**PA3925, Probable acyl-CoA thiolase, Pseudomonas aeruginosa**

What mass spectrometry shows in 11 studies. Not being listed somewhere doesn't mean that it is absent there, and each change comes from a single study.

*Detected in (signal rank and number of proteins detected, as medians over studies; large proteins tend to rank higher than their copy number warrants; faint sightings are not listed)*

• cultured cells | no. 870 of 2800 (10 studies, middle half 740 to 1200)
• cultured cells (Pseudomonas aeruginosa with Pseudomonas phage WCHPA-P1) | no. 1000 of 3400 (1 study)
• intracellular in epithelial cells (Pseudomonas aeruginosa with Homo sapiens) | no. 1700 of 4200 (1 study)
• cultured cells (Pseudomonas aeruginosa with Pseudomonas phage phiKZ) | no. 1800 of 3300 (1 study)